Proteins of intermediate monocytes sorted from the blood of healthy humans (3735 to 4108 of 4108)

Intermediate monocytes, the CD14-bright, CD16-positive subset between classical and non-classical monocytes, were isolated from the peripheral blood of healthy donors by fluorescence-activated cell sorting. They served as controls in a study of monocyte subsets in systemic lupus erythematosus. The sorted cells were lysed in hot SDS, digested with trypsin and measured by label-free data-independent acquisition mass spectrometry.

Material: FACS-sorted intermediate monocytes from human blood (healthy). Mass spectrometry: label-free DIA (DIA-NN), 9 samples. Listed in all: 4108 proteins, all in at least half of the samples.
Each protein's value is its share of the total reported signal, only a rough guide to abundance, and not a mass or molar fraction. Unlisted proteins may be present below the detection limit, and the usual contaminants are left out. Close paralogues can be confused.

Rank	Gene name	Accession	Share (ppm)
3735	WDR41	Q9HAD4	6.2
3736	ITGA6	P23229	6.2
3737	CCL5	P13501	6.2
3738	SPEN	Q96T58	6.2
3739	ISG20L2	Q9H9L3	6.2
3740	RFC5	P40937	6.1
3741	ACYP2	P14621	6.1
3742	MAP3K20	Q9NYL2	6.1
3743	KIF1B	O60333	6.1
3744	NCOR2	Q9Y618	6.1
3745	DNAJC5	Q9H3Z4	6.1
3746	MADD	Q8WXG6	6
3747	IRAK3	Q9Y616	6
3748	PANK2	Q9BZ23	6
3749	TXNDC12	O95881	6
3750	RPS6KB2	Q9UBS0	6
3751	GPATCH8	Q9UKJ3	6
3752	STX18	Q9P2W9	6
3753	COG1	Q8WTW3	6
3754	MTMR1	Q13613	6
3755	ING1	Q9UK53	5.9
3756	MAN1A1	P33908	5.9
3757	C11orf68	Q9H3H3	5.9
3758	MRPS33	Q9Y291	5.9
3759	TRIOBP	Q9H2D6	5.9
3760	SLC9A6	Q92581	5.9
3761	GLIPR1	P48060	5.9
3762	TXNIP	Q9H3M7	5.9
3763	SUDS3	Q9H7L9	5.8
3764	STRN3	Q13033	5.8
3765	AOAH	P28039	5.8
3766	PCBD2	Q9H0N5	5.8
3767	MMTAG2	Q9BU76	5.8
3768	NOL9	Q5SY16	5.8
3769	NKIRAS2	Q9NYR9	5.8
3770	PXK	Q7Z7A4	5.8
3771	GOLPH3	Q9H4A6	5.8
3772	QRICH1	Q2TAL8	5.8
3773	TGM2	P21980	5.8
3774	DHX30	Q7L2E3	5.8
3775	ZFY/ZFX	P08048	5.8
3776	ARAP2	Q8WZ64	5.7
3777	VWA5A	O00534	5.7
3778	GOLGB1	Q14789	5.7
3779	KRT7	P08729	5.7
3780	MIA2	Q96PC5	5.7
3781	TBCE	Q15813	5.7
3782	PSMG2	Q969U7	5.7
3783	NFATC2IP	Q8NCF5	5.7
3784	MAP7	Q14244	5.7
3785	ELOC	Q15369	5.7
3786	TFRC	P02786	5.7
3787	NEDD9	Q14511	5.7
3788	TP53I3	Q53FA7	5.7
3789	ALG6	Q9Y672	5.7
3790	LGALS8	O00214	5.7
3791	RBM33	Q96EV2	5.7
3792	VWF	P04275	5.7
3793	LAMTOR5	O43504	5.7
3794	EIF4E2	O60573	5.6
3795	SUMO2	P61956	5.6
3796	PFDN2	Q9UHV9	5.6
3797	MARCKSL1	P49006	5.6
3798	CC2D1B	Q5T0F9	5.6
3799	ZNF787	Q6DD87	5.6
3800	CLC	Q05315	5.6
3801	MYCBP	Q99417	5.6
3802	AARSD1	Q9BTE6	5.6
3803	SLC15A3	Q8IY34	5.6
3804	DYRK1B	Q9Y463	5.5
3805	SYPL1	Q16563	5.5
3806	ADAM17	P78536	5.5
3807	EPS15L1	Q9UBC2	5.5
3808	CGAS	Q8N884	5.5
3809	UBR5	O95071	5.5
3810	HBS1L	Q9Y450	5.4
3811	KCMF1	Q9P0J7	5.4
3812	IRF9	Q00978	5.4
3813	TRIM56	Q9BRZ2	5.4
3814	DOCK9	Q9BZ29	5.4
3815	SLC25A10	Q9UBX3	5.4
3816	MTMR10	Q9NXD2	5.3
3817	FBXO7	Q9Y3I1	5.3
3818	INO80	Q9ULG1	5.3
3819	RABGAP1L	Q5R372	5.3
3820	LIG4	P49917	5.3
3821	GALE	Q14376	5.3
3822	MRPL3	P09001	5.3
3823	RGS18	Q9NS28	5.3
3824	ZC3H7A	Q8IWR0	5.3
3825	SERPINH1	P50454	5.3
3826	COG3	Q96JB2	5.3
3827	ANKS1A	Q92625	5.3
3828	MRPL32	Q9BYC8	5.2
3829	BLOC1S2	Q6QNY1	5.2
3830	NOP10	Q9NPE3	5.2
3831	COPS6	Q7L5N1	5.2
3832	STMN1	P16949	5.2
3833	PAIP1	Q9H074	5.2
3834	IDUA	P35475	5.2
3835	HLA-F	P30511	5.2
3836	KMO	O15229	5.2
3837	CDK9	P50750	5.2
3838	OASL	Q15646	5.2
3839	DNASE2	O00115	5.2
3840	MTRES1	Q9P0P8	5.2
3841	PRKACB	P22694	5.2
3842	AP1S1	P61966	5.1
3843	EMP3	P54852	5.1
3844	MRPS18B	Q9Y676	5.1
3845	DDAH2	O95865	5.1
3846	POGZ	Q7Z3K3	5.1
3847	REEP6	Q96HR9	5.1
3848	CDK13/CDK12	Q14004	5.1
3849	NEBL	O76041	5
3850	SULT1B1	O43704	5
3851	NELFB	Q8WX92	5
3852	SSU72	Q9NP77	5
3853	LAIR1	Q6GTX8	5
3854	OPA3	Q9H6K4	5
3855	SH3GLB2	Q9NR46	5
3856	CXorf38	Q8TB03	5
3857	SMC2	O95347	5
3858	ERGIC3	Q9Y282	5
3859	ERCC5	P28715	5
3860	GOLGA4	Q13439	5
3861	CLPTM1L	Q96KA5	4.9
3862	GOSR1	O95249	4.9
3863	KIAA2013	Q8IYS2	4.9
3864	HYCC1	Q9BYI3	4.9
3865	DIS3L2	Q8IYB7	4.9
3866	ADGRE2	Q9UHX3	4.8
3867	HAAO	P46952	4.8
3868	SELENOF	O60613	4.8
3869	TMEM9B	Q9NQ34	4.8
3870	CPNE8	Q86YQ8	4.8
3871	CHKB	Q9Y259	4.8
3872	CHAMP1	Q96JM3	4.8
3873	ERC1	Q8IUD2	4.8
3874	MBD1	Q9UIS9	4.8
3875	HEATR5B	Q9P2D3	4.8
3876	NFIC	P08651	4.8
3877	RIPK3	Q9Y572	4.8
3878	THUMPD3	Q9BV44	4.7
3879	VPS8	Q8N3P4	4.7
3880	BET1	O15155	4.7
3881	RPTOR	Q8N122	4.7
3882	TRMT112	Q9UI30	4.7
3883	ZNF800	Q2TB10	4.7
3884	JAK2	O60674	4.7
3885	CASP6	P55212	4.7
3886	BDH2	Q9BUT1	4.7
3887	ALG9	Q9H6U8	4.7
3888	WDR33	Q9C0J8	4.7
3889	GPD1L	Q8N335	4.6
3890	APPL2	Q8NEU8	4.6
3891	TMC6	Q7Z403	4.6
3892	KANK2	Q63ZY3	4.6
3893	STX6	O43752	4.6
3894	SLAIN2	Q9P270	4.6
3895	NUP35	Q8NFH5	4.6
3896	LSM1	O15116	4.6
3897	PON2	Q15165	4.6
3898	FHL3	Q13643	4.6
3899	PEX3	P56589	4.6
3900	MT1E	P04732	4.5
3901	STEEP1	Q9H5V9	4.5
3902	ARHGAP6	O43182	4.5
3903	PSMD10	O75832	4.5
3904	MALT1	Q9UDY8	4.5
3905	RNASEH2A	O75792	4.5
3906	NOC3L	Q8WTT2	4.5
3907	VNN1	O95497	4.5
3908	CHP1	Q99653	4.5
3909	TBP	P20226	4.5
3910	DHX37	Q8IY37	4.4
3911	ZNF185	O15231	4.4
3912	BRMS1	Q9HCU9	4.4
3913	IFT25	Q9Y547	4.4
3914	MARCHF5	Q9NX47	4.4
3915	PLCL2	Q9UPR0	4.4
3916	GLS	O94925	4.3
3917	DENND1C	Q8IV53	4.3
3918	ABCB6	Q9NP58	4.3
3919	BCR	P11274	4.3
3920	UAP1L1	Q3KQV9	4.3
3921	RPP30	P78346	4.3
3922	YJU2	Q9BW85	4.3
3923	ZNF217	O75362	4.2
3924	BPTF	Q12830	4.2
3925	GBP5	Q96PP8	4.2
3926	UFSP2	Q9NUQ7	4.2
3927	MRPS12	O15235	4.2
3928	XIAP	P98170	4.2
3929	ACACA	Q13085	4.2
3930	ALDH7A1	P49419	4.2
3931	PTGR3	Q8N4Q0	4.2
3932	RSRC1	Q96IZ7	4.2
3933	FNTA	P49354	4.2
3934	BCL2L13	Q9BXK5	4.1
3935	SCRN2	Q96FV2	4.1
3936	TIMMDC1	Q9NPL8	4.1
3937	PGM3	O95394	4.1
3938	JPT1	Q9UK76	4
3939	TBL3	Q12788	4
3940	UBXN6	Q9BZV1	3.9
3941	TRMT1L	Q7Z2T5	3.9
3942	ATXN2	Q99700	3.9
3943	TMEM120A	Q9BXJ8	3.9
3944	HMBS	P08397	3.9
3945	SAP30L	Q9HAJ7	3.9
3946	WDR45B	Q5MNZ6	3.9
3947	YIPF4	Q9BSR8	3.9
3948	LIMD1	Q9UGP4	3.9
3949	ATAD2/ATAD2B	Q6PL18	3.9
3950	RMC1	Q96DM3	3.9
3951	SSH3	Q8TE77	3.9
3952	XPO4	Q9C0E2	3.8
3953	FRMD8	Q9BZ67	3.8
3954	HARS2	P49590	3.8
3955	CLEC4A	Q9UMR7	3.8
3956	ATG13	O75143	3.8
3957	PAAF1	Q9BRP4	3.8
3958	ATG9A	Q7Z3C6	3.8
3959	SDR39U1	Q9NRG7	3.8
3960	MTMR9	Q96QG7	3.7
3961	PDCD5	O14737	3.7
3962	CLP1	Q92989	3.7
3963	DNAJC17	Q9NVM6	3.7
3964	CD244	Q9BZW8	3.7
3965	SLMAP	Q14BN4	3.7
3966	TOE1	Q96GM8	3.7
3967	OAT	P04181	3.6
3968	MAST3	O60307	3.6
3969	HSD17B8	Q92506	3.6
3970	IVNS1ABP	Q9Y6Y0	3.6
3971	DENND4C	Q5VZ89	3.6
3972	ADAMTSL4	Q6UY14	3.5
3973	AFF2	P51816	3.5
3974	DPM3	Q9P2X0	3.5
3975	ENGASE	Q8NFI3	3.5
3976	SMN1	Q16637	3.5
3977	IL1RN	P18510	3.5
3978	COG4	Q9H9E3	3.5
3979	MTPAP	Q9NVV4	3.5
3980	RNF2	Q99496	3.5
3981	USP19	O94966	3.5
3982	TMEM41B	Q5BJD5	3.5
3983	MICU1	Q9BPX6	3.5
3984	YAP1	P46937	3.4
3985	ATL2	Q8NHH9	3.4
3986	ZBTB7B	O15156	3.4
3987	RTKN	Q9BST9	3.4
3988	CD300E	Q496F6	3.4
3989	GNPAT	O15228	3.4
3990	MROH1	Q8NDA8	3.4
3991	RPS19BP1	Q86WX3	3.4
3992	EXOSC5	Q9NQT4	3.4
3993	CTDNEP1	O95476	3.4
3994	WDR48	Q8TAF3	3.3
3995	RAB22A	Q9UL26	3.3
3996	SHPK	Q9UHJ6	3.3
3997	MRPL49	Q13405	3.3
3998	SETDB1	Q15047	3.3
3999	SLC35A1	P78382	3.3
4000	IMP3	Q9NV31	3.2
4001	GLTP	Q9NZD2	3.2
4002	CRIPT	Q9P021	3.2
4003	CCDC88C	Q9P219	3.2
4004	STK17B	O94768	3.2
4005	IMP4	Q96G21	3.2
4006	SMG9	Q9H0W8	3.2
4007	SLC8A1	P32418	3.2
4008	CWC15	Q9P013	3.1
4009	DHRSX	Q8N5I4	3.1
4010	CLTB	P09497	3.1
4011	PDHX	O00330	3.1
4012	TRIM65	Q6PJ69	3
4013	COMMD1	Q8N668	3
4014	TAF2	Q6P1X5	3
4015	BCKDK	O14874	3
4016	RCL1	Q9Y2P8	3
4017	CHD8	Q9HCK8	3
4018	KRTDAP	P60985	3
4019	CYB5R4	Q7L1T6	2.9
4020	MKNK1	Q9BUB5	2.9
4021	METTL13	Q8N6R0	2.9
4022	RNASET2	O00584	2.9
4023	MEAK7	Q6P9B6	2.9
4024	NAA25	Q14CX7	2.9
4025	SLC25A40	Q8TBP6	2.9
4026	AGTPBP1	Q9UPW5	2.9
4027	UBR2	Q8IWV8	2.8
4028	SIRT5	Q9NXA8	2.8
4029	VAMP4	O75379	2.8
4030	ALOX15B	O15296	2.8
4031	CHD2	O14647	2.8
4032	RNASEH2C	Q8TDP1	2.8
4033	ZCCHC17	Q9NP64	2.8
4034	C9orf72	Q96LT7	2.8
4035	NMD3	Q96D46	2.8
4036	FAM120B	Q96EK7	2.8
4037	FAM118B	Q9BPY3	2.8
4038	ANKZF1	Q9H8Y5	2.7
4039	PHLDB3	Q6NSJ2	2.7
4040	HSPA14	Q0VDF9	2.7
4041	SLC9A9	Q8IVB4	2.7
4042	SLC37A4	O43826	2.7
4043	DPY19L1	Q2PZI1	2.7
4044	CDC27	P30260	2.7
4045	STK3	Q13188	2.6
4046	RALGAPB	Q86X10	2.6
4047	RUNX3	Q13761	2.6
4048	CGGBP1	Q9UFW8	2.6
4049	CANT1	Q8WVQ1	2.6
4050	MRPL46	Q9H2W6	2.5
4051	GTF2H2/GTF2H2C	Q13888	2.5
4052	PPP1R11	O60927	2.5
4053	MTA1	Q13330	2.5
4054	KLHL18	O94889	2.5
4055	NAT1	P18440	2.5
4056	CHUK	O15111	2.5
4057	DNAAF10	Q96MX6	2.4
4058	CCDC144A/CCDC144CP	A2RUR9	2.4
4059	RANBP9	Q96S59	2.4
4060	C2CD2L	O14523	2.4
4061	SCFD2	Q8WU76	2.4
4062	NARS2	Q96I59	2.4
4063	PIEZO1	Q92508	2.3
4064	CSGALNACT2	Q8N6G5	2.3
4065	ARRDC1	Q8N5I2	2.3
4066	PPP2R5C	Q13362	2.3
4067	BYSL	Q13895	2.2
4068	ZGPAT	Q8N5A5	2.2
4069	NFYA	P23511	2.2
4070	SCAF8	Q9UPN6	2.2
4071	CMIP	Q8IY22	2.2
4072	CYP27A1	Q02318	2.2
4073	GALNT4	Q8N4A0	2.2
4074	DCAF1	Q9Y4B6	2.1
4075	LGALS3BP	Q08380	2.1
4076	RGS3	P49796	2.1
4077	CELF1	Q92879	2.1
4078	TIMM29	Q9BSF4	2
4079	SMC5	Q8IY18	2
4080	SCRIB	Q14160	2
4081	COG2	Q14746	2
4082	GSK3B	P49841	2
4083	LUZP1	Q86V48	2
4084	RSBN1	Q5VWQ0	2
4085	YTHDF3	Q7Z739	2
4086	CHEK2	O96017	1.9
4087	CLEC2B	Q92478	1.9
4088	TMBIM6	P55061	1.9
4089	C8orf33	Q9H7E9	1.9
4090	PIP5K1C	O60331	1.9
4091	ITPRID2	P28290	1.8
4092	AATF	Q9NY61	1.8
4093	PHC2	Q8IXK0	1.8
4094	FBXL20	Q96IG2	1.7
4095	BCAS2	O75934	1.7
4096	CAMSAP1	Q5T5Y3	1.6
4097	RILPL2	Q969X0	1.6
4098	MRPS27	Q92552	1.6
4099	HRG	P04196	1.6
4100	PSMG1	O95456	1.5
4101	BLOC1S3	Q6QNY0	1.5
4102	INTS6	Q9UL03	1.4
4103	PHKG2	P15735	1.4
4104	NT5C	Q8TCD5	1.4
4105	ELL	P55199	1.2
4106	COIL	P38432	1.2
4107	METTL16	Q86W50	1.2
4108	PRXL2A	Q9BRX8	0.92